# Canis lupus CNP – 2',3'-cyclic-nucleotide 3'-phosphodiesterase

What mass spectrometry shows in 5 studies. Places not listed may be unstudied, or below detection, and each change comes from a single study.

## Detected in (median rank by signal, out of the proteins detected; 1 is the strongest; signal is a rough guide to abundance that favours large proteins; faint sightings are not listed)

endothelial colony-forming cells | rank 1600 of 7200 (1 study)
mammary tumor | rank 1000 of 2000 (1 study)

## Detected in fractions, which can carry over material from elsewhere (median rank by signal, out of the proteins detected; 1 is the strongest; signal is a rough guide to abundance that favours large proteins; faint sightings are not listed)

dog uterine stromal cells, extracellular vesicles | rank 200 of 2200 (1 study)
MDCK cells, extracellular vesicles | rank 170 of 570 (1 study)

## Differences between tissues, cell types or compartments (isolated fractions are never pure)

pooled cerebrospinal fluid from dogs; SEC fraction 3 vs SEC fraction 5: 120× higher (n=3)